ENKD1, Enkurin domain-containing protein 1 in Homo sapiens

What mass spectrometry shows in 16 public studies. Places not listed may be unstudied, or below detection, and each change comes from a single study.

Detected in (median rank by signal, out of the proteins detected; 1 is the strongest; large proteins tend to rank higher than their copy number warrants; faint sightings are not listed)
- iPSC-derived neural stem cells (Homo sapiens with Dengue virus) [rank 270 of 1500 (1 study)]
- iPSC-derived neural stem cells [rank 270 of 1500 (1 study)]
- iPSC-derived neural stem cells (Homo sapiens with Zika virus) [rank 330 of 1500 (1 study)]
- germinal vesicle oocytes [rank 1700 of 6000 (1 study)]
- 2-cell embryo [rank 2100 of 6100 (1 study)]
- induced pluripotent stem cells [rank 4300 of 7900 (1 study)]
- HEK293 cells [rank 5000 of 7700 (1 study)]
- MD55A3 cells [rank 5300 of 7700 (1 study)]
- 1321N1 cells [rank 6400 of 11000 (1 study)]
- SK-MEL-28 cells [rank 7500 of 11000 (1 study)]

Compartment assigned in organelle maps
- mitochondrion (UniProt gives cytoplasm and cytoskeleton) [NCI-H1975 cells]

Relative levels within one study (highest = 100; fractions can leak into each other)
- HCC70 cells 100, BT-549 cells 79, HCC1937 cells 75, HCC1954 cells 71, down to HCC1569 cells 40
- HCC1937 cells 100, MDA-MB-453 cells 63, BT-549 cells 59, MDA-MB-468 cells 54, down to HCC2157 cells 26
- MOLT-14 cells 100, MHH-CALL-3 cells 100, COG-LL-319h cells 98, RCH-ACV cells 94, down to KARPAS-45 cells 34

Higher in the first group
- human HEK cells with inducible His-tagged SPG7 | doxycycline-induced SPG7 E409Q vs uninduced (DMSO) | 1.8x (n=5)
- human U251 glioblastoma cells under continuous temozolomide treatment | temozolomide for 3 days vs untreated | 1.5x (n=5)

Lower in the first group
- human A375 melanoma cells | riboflavin-deficient vs 1 µM riboflavin medium, 144 h | quantified only in riboflavin 144 h (n=5)
- laser-microdissected epithelial cells from human fallopian tube lesions and high-grade serous carcinoma | STIL vs FOXJ1-negative epithelium | 2.7x (n=8)
- laser-microdissected epithelial cells from human fallopian tube lesions and high-grade serous carcinoma | p53 signature vs FOXJ1-negative epithelium | 1.6x (n=5)
- laser-microdissected epithelial cells from human fallopian tube lesions and high-grade serous carcinoma | invasive carcinoma vs FOXJ1-negative epithelium | 2.2x (n=6)
- human HCT-116 colon cancer cells | CB039 (24 h) vs DMSO | quantified only in DMSO (n=4)
- human U251 glioblastoma cells under continuous temozolomide treatment | temozolomide for 21 days vs untreated | 1.7x (n=5)

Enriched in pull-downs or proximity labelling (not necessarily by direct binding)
- anti-IgG, anti-CXXC1 and anti-SETD1 immunoprecipitations from human multiple myeloma cells | CXXC1 pull-down vs IgG control | quantified only in CXXC1 IP (n=4)

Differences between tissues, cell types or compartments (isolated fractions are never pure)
- laser-microdissected epithelial cells from human fallopian tube lesions and high-grade serous carcinoma | FOXJ1-positive vs FOXJ1-negative epithelium | 3.1x higher (n=25)

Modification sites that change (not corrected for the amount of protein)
- S217 phosphorylation (Q9H0I2): human cardiac myocytes (HCM) in culture | 10% serum (10 min) vs untreated | 3.9x lower (n=4)
- S311 phosphorylation (Q9H0I2): human ML-1 cells | 10% serum (10 min) vs untreated | 7.4x higher (n=4)
- S91 phosphorylation (Q9H0I2): human ML-1 cells | 10% serum (10 min) vs untreated | 2.3x lower (n=4)